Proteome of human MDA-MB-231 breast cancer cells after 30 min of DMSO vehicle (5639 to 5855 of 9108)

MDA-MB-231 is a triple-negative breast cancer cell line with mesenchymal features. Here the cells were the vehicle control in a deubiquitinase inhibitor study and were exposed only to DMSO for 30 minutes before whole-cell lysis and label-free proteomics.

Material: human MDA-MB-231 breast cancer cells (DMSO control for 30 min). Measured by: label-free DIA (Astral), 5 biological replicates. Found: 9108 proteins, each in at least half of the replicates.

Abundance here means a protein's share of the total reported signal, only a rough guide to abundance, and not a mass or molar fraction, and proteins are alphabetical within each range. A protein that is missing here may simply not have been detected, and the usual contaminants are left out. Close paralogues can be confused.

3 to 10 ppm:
{"gene name": "ABT1", "protein": "Activator of basal transcription 1"}
{"gene name": "ACTMAP", "protein": "Actin maturation protease"}
{"gene name": "ADAM15", "protein": "Disintegrin and metalloproteinase domain-containing protein 15"}
{"gene name": "AGO1", "protein": "Protein argonaute-1"}
{"gene name": "AMOTL1", "protein": "Angiomotin-like protein 1"}
{"gene name": "AMOTL2", "protein": "Angiomotin-like protein 2"}
{"gene name": "ANKRD16", "protein": "Ankyrin repeat domain-containing protein 16"}
{"gene name": "APOBEC3B", "protein": "DNA dC->dU-editing enzyme APOBEC-3B"}
{"gene name": "ARHGEF40", "protein": "Rho guanine nucleotide exchange factor 40"}
{"gene name": "ARID1B", "protein": "AT-rich interactive domain-containing protein 1B"}
{"gene name": "ATG9A", "protein": "Autophagy-related protein 9A"}
{"gene name": "ATP11A", "protein": "Phospholipid-transporting ATPase IH"}
{"gene name": "BAG4", "protein": "BAG family molecular chaperone regulator 4"}
{"gene name": "BLTP3B", "protein": "Bridge-like lipid transfer protein family member 3B"}
{"gene name": "BPGM", "protein": "Bisphosphoglycerate mutase"}
{"gene name": "BRPF3", "protein": "Bromodomain and PHD finger-containing protein 3"}
{"gene name": "C15orf40", "protein": "UPF0235 protein C15orf40"}
{"gene name": "C1GALT1C1", "protein": "C1GALT1-specific chaperone 1"}
{"gene name": "C2CD2L", "protein": "Phospholipid transfer protein C2CD2L"}
{"gene name": "C5orf24", "protein": "UPF0461 protein C5orf24"}
{"gene name": "CAAP1", "protein": "Caspase activity and apoptosis inhibitor 1"}
{"gene name": "CAMK4", "protein": "Calcium/calmodulin-dependent protein kinase type IV"}
{"gene name": "CAMLG", "protein": "Guided entry of tail-anchored proteins factor CAMLG"}
{"gene name": "CASC3", "protein": "Protein CASC3"}
{"gene name": "CCDC88C", "protein": "Protein Daple"}
{"gene name": "CCND3", "protein": "G1/S-specific cyclin-D3"}
{"gene name": "CCNL1", "protein": "Cyclin-L1"}
{"gene name": "CCPG1", "protein": "Cell cycle progression protein 1"}
{"gene name": "CENPC", "protein": "Centromere protein C"}
{"gene name": "CEP170B", "protein": "Centrosomal protein of 170 kDa protein B"}
{"gene name": "CEP350", "protein": "Centrosome-associated protein 350"}
{"gene name": "CFAP97", "protein": "Cilia- and flagella-associated protein 97"}
{"gene name": "CHN1", "protein": "N-chimaerin"}
{"gene name": "CHPF", "protein": "Chondroitin sulfate synthase 2"}
{"gene name": "CHTF18", "protein": "Chromosome transmission fidelity protein 18 homolog"}
{"gene name": "CIAO3", "protein": "Cytosolic iron-sulfur assembly component 3"}
{"gene name": "CIBAR1", "protein": "CBY1-interacting BAR domain-containing protein 1"}
{"gene name": "CKAP2L", "protein": "Cytoskeleton-associated protein 2-like"}
{"gene name": "CLASRP", "protein": "CLK4-associating serine/arginine rich protein"}
{"gene name": "CLU", "protein": "Clusterin"}
{"gene name": "CMIP", "protein": "C-Maf-inducing protein"}
{"gene name": "COMTD1", "protein": "Catechol O-methyltransferase domain-containing protein 1"}
{"gene name": "CORO2B", "protein": "Coronin-2B"}
{"gene name": "CPEB4", "protein": "Cytoplasmic polyadenylation element-binding protein 4"}
{"gene name": "CPTP", "protein": "Ceramide-1-phosphate transfer protein"}
{"gene name": "CRACR2A", "protein": "EF-hand calcium-binding domain-containing protein 4B"}
{"gene name": "CRYL1", "protein": "Lambda-crystallin homolog"}
{"gene name": "CTDP1", "protein": "RNA polymerase II subunit A C-terminal domain phosphatase"}
{"gene name": "CTU1", "protein": "Cytoplasmic tRNA 2-thiolation protein 1"}
{"gene name": "CXXC1", "protein": "CXXC-type zinc finger protein 1"}
{"gene name": "CYHR1", "protein": "Cysteine and histidine-rich protein 1"}
{"gene name": "DCTN5", "protein": "Dynactin subunit 5"}
{"gene name": "DEF6", "protein": "Differentially expressed in FDCP 6 homolog"}
{"gene name": "DESI1", "protein": "Desumoylating isopeptidase 1"}
{"gene name": "DIS3L", "protein": "DIS3-like exonuclease 1"}
{"gene name": "DNAJC16", "protein": "DnaJ homolog subfamily C member 16"}
{"gene name": "DPP7", "protein": "Dipeptidyl peptidase 2"}
{"gene name": "DTD2", "protein": "D-aminoacyl-tRNA deacylase 2"}
{"gene name": "DUSP14", "protein": "Dual specificity protein phosphatase 14"}
{"gene name": "DYRK1A", "protein": "Dual specificity tyrosine-phosphorylation-regulated kinase 1A"}
{"gene name": "ECHDC3", "protein": "Enoyl-CoA hydratase domain-containing protein 3, mitochondrial"}
{"gene name": "EIF5A2", "protein": "Eukaryotic translation initiation factor 5A-2"}
{"gene name": "ERCC1", "protein": "DNA excision repair protein ERCC-1"}
{"gene name": "FAM20B", "protein": "Glycosaminoglycan xylosylkinase"}
{"gene name": "FBXO2", "protein": "F-box only protein 2"}
{"gene name": "FBXW5", "protein": "F-box/WD repeat-containing protein 5"}
{"gene name": "FIGNL1", "protein": "Fidgetin-like protein 1"}
{"gene name": "FLCN", "protein": "Folliculin"}
{"gene name": "FOXP1", "protein": "Forkhead box protein P1"}
{"gene name": "FPGT", "protein": "Fucose-1-phosphate guanylyltransferase"}
{"gene name": "FRMD4A", "protein": "FERM domain-containing protein 4A"}
{"gene name": "FRMD5", "protein": "FERM domain-containing protein 5"}
{"gene name": "GALC", "protein": "Galactocerebrosidase"}
{"gene name": "GAS2L1", "protein": "GAS2-like protein 1"}
{"gene name": "GBP4", "protein": "Guanylate-binding protein 4"}
{"gene name": "GDE1", "protein": "Glycerophosphodiester phosphodiesterase 1"}
{"gene name": "GFER", "protein": "FAD-linked sulfhydryl oxidase ALR"}
{"gene name": "GTF3C1", "protein": "General transcription factor 3C polypeptide 1"}
{"gene name": "GXYLT1", "protein": "Glucoside xylosyltransferase 1"}
{"gene name": "HECTD4", "protein": "Probable E3 ubiquitin-protein ligase HECTD4"}
{"gene name": "HIF1AN", "protein": "Hypoxia-inducible factor 1-alpha inhibitor"}
{"gene name": "HPS6", "protein": "BLOC-2 complex member HPS6"}
{"gene name": "HVCN1", "protein": "Voltage-gated hydrogen channel 1"}
{"gene name": "IBA57", "protein": "Iron-sulfur cluster assembly factor IBA57, mitochondrial"}
{"gene name": "IFFO2", "protein": "Intermediate filament family orphan 2"}
{"gene name": "IFIH1", "protein": "Interferon-induced helicase C domain-containing protein 1"}
{"gene name": "IFT70A", "protein": "Intraflagellar transport protein 70A"}
{"gene name": "INTS10", "protein": "Integrator complex subunit 10"}
{"gene name": "ISCA1", "protein": "Iron-sulfur cluster assembly 1 homolog, mitochondrial"}
{"gene name": "KBTBD4", "protein": "Kelch repeat and BTB domain-containing protein 4"}
{"gene name": "KCTD3", "protein": "BTB/POZ domain-containing protein KCTD3"}
{"gene name": "KDM2A", "protein": "Lysine-specific demethylase 2A"}
{"gene name": "KDM5A", "protein": "Lysine-specific demethylase 5A"}
{"gene name": "KLHDC10", "protein": "Kelch domain-containing protein 10"}
{"gene name": "LIN52", "protein": "Protein lin-52 homolog"}
{"gene name": "LPCAT3", "protein": "Lysophospholipid acyltransferase 5"}
{"gene name": "LPGAT1", "protein": "Acyl-CoA:lysophosphatidylglycerol acyltransferase 1"}
{"gene name": "LRATD2", "protein": "Protein LRATD2"}
{"gene name": "LRRC8C", "protein": "Volume-regulated anion channel subunit LRRC8C"}
{"gene name": "MAEA", "protein": "E3 ubiquitin-protein transferase MAEA"}
{"gene name": "MAPK8", "protein": "Mitogen-activated protein kinase 8"}
{"gene name": "MED16", "protein": "Mediator of RNA polymerase II transcription subunit 16"}
{"gene name": "MED28", "protein": "Mediator of RNA polymerase II transcription subunit 28"}
{"gene name": "MFF", "protein": "Mitochondrial fission factor"}
{"gene name": "MGLL", "protein": "Monoglyceride lipase"}
{"gene name": "MIGA1", "protein": "Mitoguardin 1"}
{"gene name": "MINDY3", "protein": "Ubiquitin carboxyl-terminal hydrolase MINDY-3"}
{"gene name": "MIOS", "protein": "GATOR2 complex protein MIOS"}
{"gene name": "MMADHC", "protein": "Cobalamin trafficking protein CblD"}
{"gene name": "MRPL20", "protein": "Large ribosomal subunit protein bL20m"}
{"gene name": "MSRB3", "protein": "Methionine-R-sulfoxide reductase B3"}
{"gene name": "MST1R", "protein": "Macrophage-stimulating protein receptor"}
{"gene name": "MT1F", "protein": "Metallothionein-1F"}
{"gene name": "MTARC2", "protein": "Mitochondrial amidoxime reducing component 2"}
{"gene name": "MTFP1", "protein": "Mitochondrial fission process protein 1"}
{"gene name": "MTHFR", "protein": "Methylenetetrahydrofolate reductase (NADPH)"}
{"gene name": "MTMR2", "protein": "Phosphatidylinositol-3,5-bisphosphate 3-phosphatase MTMR2"}
{"gene name": "MTMR3", "protein": "Phosphatidylinositol-3,5-bisphosphate 3-phosphatase MTMR3"}
{"gene name": "MTMR9", "protein": "Myotubularin-related protein 9"}
{"gene name": "MYO19", "protein": "Unconventional myosin-XIX"}
{"gene name": "N4BP1", "protein": "NEDD4-binding protein 1"}
{"gene name": "NADK", "protein": "NAD kinase"}
{"gene name": "NAGLU", "protein": "Alpha-N-acetylglucosaminidase"}
{"gene name": "NDUFAF6", "protein": "NADH dehydrogenase (ubiquinone) complex I, assembly factor 6"}
{"gene name": "NDUFAF7", "protein": "Protein arginine methyltransferase NDUFAF7, mitochondrial"}
{"gene name": "NGRN", "protein": "Neugrin"}
{"gene name": "NOP9", "protein": "Nucleolar protein 9"}
{"gene name": "NPRL3", "protein": "GATOR1 complex protein NPRL3"}
{"gene name": "NR2F6", "protein": "Nuclear receptor subfamily 2 group F member 6"}
{"gene name": "NSMCE3", "protein": "Non-structural maintenance of chromosomes element 3 homolog"}
{"gene name": "NSMCE4A", "protein": "Non-structural maintenance of chromosomes element 4 homolog A"}
{"gene name": "OCC1", "protein": "Overexpressed in colon carcinoma 1 protein"}
{"gene name": "OXSM", "protein": "3-oxoacyl-[acyl-carrier-protein] synthase, mitochondrial"}
{"gene name": "P4HTM", "protein": "Transmembrane prolyl 4-hydroxylase"}
{"gene name": "PCDHB11", "protein": "Protocadherin beta-11"}
{"gene name": "PCSK9", "protein": "Proprotein convertase subtilisin/kexin type 9"}
{"gene name": "PET100", "protein": "Protein PET100 homolog, mitochondrial"}
{"gene name": "PHKA1", "protein": "Phosphorylase b kinase regulatory subunit alpha, skeletal muscle isoform"}
{"gene name": "PIP5K1A", "protein": "Phosphatidylinositol 4-phosphate 5-kinase type-1 alpha"}
{"gene name": "PLEKHG4", "protein": "Puratrophin-1"}
{"gene name": "POLR2K", "protein": "DNA-directed RNA polymerases I, II, and III subunit RPABC4"}
{"gene name": "POLR3C", "protein": "DNA-directed RNA polymerase III subunit RPC3"}
{"gene name": "POLR3E", "protein": "DNA-directed RNA polymerase III subunit RPC5"}
{"gene name": "PREPL", "protein": "Prolyl endopeptidase-like"}
{"gene name": "PRKAB2", "protein": "5'-AMP-activated protein kinase subunit beta-2"}
{"gene name": "PRKAG2", "protein": "5'-AMP-activated protein kinase subunit gamma-2"}
{"gene name": "PRUNE1", "protein": "Exopolyphosphatase PRUNE1"}
{"gene name": "PTPRS", "protein": "Receptor-type tyrosine-protein phosphatase S"}
{"gene name": "PYGO2", "protein": "Pygopus homolog 2"}
{"gene name": "RAB3IP", "protein": "Rab-3A-interacting protein"}
{"gene name": "RALGPS2", "protein": "Ras-specific guanine nucleotide-releasing factor RalGPS2"}
{"gene name": "RASSF4", "protein": "Ras association domain-containing protein 4"}
{"gene name": "RBCK1", "protein": "RanBP-type and C3HC4-type zinc finger-containing protein 1"}
{"gene name": "RBM19", "protein": "Probable RNA-binding protein 19"}
{"gene name": "RHBDF2", "protein": "Inactive rhomboid protein 2"}
{"gene name": "RHPN2", "protein": "Rhophilin-2"}
{"gene name": "RIPK4", "protein": "Receptor-interacting serine/threonine-protein kinase 4"}
{"gene name": "RSBN1", "protein": "Lysine-specific demethylase 9"}
{"gene name": "RTEL1", "protein": "Regulator of telomere elongation helicase 1"}
{"gene name": "SAMD4A", "protein": "Protein Smaug homolog 1"}
{"gene name": "SFT2D2", "protein": "Vesicle transport protein SFT2B"}
{"gene name": "SKA1", "protein": "SKA complex subunit 1"}
{"gene name": "SKA3", "protein": "Spindle and kinetochore-associated protein 3"}
{"gene name": "SLC38A10", "protein": "Solute carrier family 38 member 10"}
{"gene name": "SLC6A9", "protein": "Sodium- and chloride-dependent glycine transporter 1"}
{"gene name": "SLFN13", "protein": "Schlafen family member 13"}
{"gene name": "SMARCD1", "protein": "SWI/SNF-related matrix-associated actin-dependent regulator of chromatin subfamily D member 1"}
{"gene name": "SMPD2", "protein": "Sphingomyelin phosphodiesterase 2"}
{"gene name": "SNX33", "protein": "Sorting nexin-33"}
{"gene name": "SOD3", "protein": "Extracellular superoxide dismutase [Cu-Zn]"}
{"gene name": "SPG11", "protein": "Spatacsin"}
{"gene name": "SPINDOC", "protein": "Spindlin interactor and repressor of chromatin-binding protein"}
{"gene name": "SPRY2", "protein": "Protein sprouty homolog 2"}
{"gene name": "SPRYD4", "protein": "SPRY domain-containing protein 4"}
{"gene name": "SSNA1", "protein": "Microtubule nucleation factor SSNA1"}
{"gene name": "STARD10", "protein": "START domain-containing protein 10"}
{"gene name": "STARD13", "protein": "StAR-related lipid transfer protein 13"}
{"gene name": "STK11", "protein": "Serine/threonine-protein kinase STK11"}
{"gene name": "STK17B", "protein": "Serine/threonine-protein kinase 17B"}
{"gene name": "STK38L", "protein": "Serine/threonine-protein kinase 38-like"}
{"gene name": "STXBP5", "protein": "Syntaxin-binding protein 5"}
{"gene name": "SUFU", "protein": "Suppressor of fused homolog"}
{"gene name": "TADA3", "protein": "Transcriptional adapter 3"}
{"gene name": "TAF9B", "protein": "Transcription initiation factor TFIID subunit 9B"}
{"gene name": "TARBP1", "protein": "tRNA (guanosine(18)-2'-O)-methyltransferase TARBP1"}
{"gene name": "TBC1D8B", "protein": "TBC1 domain family member 8B"}
{"gene name": "TENT4B", "protein": "Terminal nucleotidyltransferase 4B"}
{"gene name": "TFAP4", "protein": "Transcription factor AP-4"}
{"gene name": "TGFBI", "protein": "Transforming growth factor-beta-induced protein ig-h3"}
{"gene name": "TLE1", "protein": "Transducin-like enhancer protein 1"}
{"gene name": "TMED3", "protein": "Transmembrane emp24 domain-containing protein 3"}
{"gene name": "TMEM115", "protein": "Transmembrane protein 115"}
{"gene name": "TMEM147", "protein": "BOS complex subunit TMEM147"}
{"gene name": "TNFRSF21", "protein": "Tumor necrosis factor receptor superfamily member 21"}
{"gene name": "TNFSF10", "protein": "Tumor necrosis factor ligand superfamily member 10"}
{"gene name": "TNKS", "protein": "Poly [ADP-ribose] polymerase tankyrase-1"}
{"gene name": "TRERF1", "protein": "Transcriptional-regulating factor 1"}
{"gene name": "TSC22D2", "protein": "TSC22 domain family protein 2"}
{"gene name": "TTC13", "protein": "Tetratricopeptide repeat protein 13"}
{"gene name": "TUBA1A", "protein": "Tubulin alpha-1A chain"}
{"gene name": "UBE2J1", "protein": "Ubiquitin-conjugating enzyme E2 J1"}
{"gene name": "UBIAD1", "protein": "UbiA prenyltransferase domain-containing protein 1"}
{"gene name": "UHRF2", "protein": "E3 ubiquitin-protein ligase UHRF2"}
{"gene name": "UNK", "protein": "RING finger protein unkempt homolog"}
{"gene name": "USP32", "protein": "Ubiquitin carboxyl-terminal hydrolase 32"}
{"gene name": "VPS8", "protein": "Vacuolar protein sorting-associated protein 8 homolog"}
{"gene name": "VWA8", "protein": "von Willebrand factor A domain-containing protein 8"}
{"gene name": "WDR76", "protein": "WD repeat-containing protein 76"}
{"gene name": "WWC2", "protein": "Protein WWC2"}
{"gene name": "WWP1", "protein": "NEDD4-like E3 ubiquitin-protein ligase WWP1"}
{"gene name": "YBEY", "protein": "Endoribonuclease YbeY"}
{"gene name": "YPEL5", "protein": "Protein yippee-like 5"}
{"gene name": "ZDHHC13", "protein": "Palmitoyltransferase ZDHHC13"}
{"gene name": "ZFYVE28", "protein": "Lateral signaling target protein 2 homolog"}
{"gene name": "ZNF281", "protein": "Zinc finger protein 281"}
{"gene name": "ZNF579", "protein": "Zinc finger protein 579"}
{"gene name": "ZNF76", "protein": "Zinc finger protein 76"}